Rattus norvegicus DNA excision repair protein ERCC-6-like (Ercc6l)

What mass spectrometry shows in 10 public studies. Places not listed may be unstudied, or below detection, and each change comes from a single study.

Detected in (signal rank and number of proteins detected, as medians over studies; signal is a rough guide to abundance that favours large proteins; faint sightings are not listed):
* heart primordium  #1100 of 7200 (1 study)
* primitive heart tube  #1300 of 7100 (1 study)
* INS-1 cells  #2800 of 5000 (1 study)
* PC12 cells  #2500 of 3700 (2 studies, 2400 to 2700)
* frontal cortex  #3500 of 6700 (1 study)
* INS-1E cells  #5200 of 10000 (1 study)

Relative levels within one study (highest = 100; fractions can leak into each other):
* fractions of INS-1E cells: cytoplasm 100, whole 33, nucleus 8, membranes 3

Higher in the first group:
* colonic epithelial cells isolated from male Wistar Munich rats | bile acid diet (1% w/w, 10 days) vs control diet | 1.4-fold (n=5)
* lung tissue of rats | 3 h after oleic acid vs before treatment | 1.7-fold (n=3)
* neonatal rat ventricular myocytes in culture | Tbx18 transduction vs GFP transduction | 1.3-fold (n=5)

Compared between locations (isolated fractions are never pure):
* Rattus norvegicus INS-1E cells | cytoplasm vs total lysate | 2.3-fold higher (n=3)
* Rattus norvegicus INS-1E cells | membrane fraction vs total lysate | 15-fold lower (n=3)
* Rattus norvegicus INS-1E cells | nucleus vs total lysate | 4.4-fold lower (n=3)

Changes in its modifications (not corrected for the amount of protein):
* S1014 phosphorylation (D4A0G9): rat cardiac cells in an in vitro model of myocardial hypertrophy and fibrosis | myocardial hypertrophy and fibrosis model vs control | 1.5-fold lower (n=3)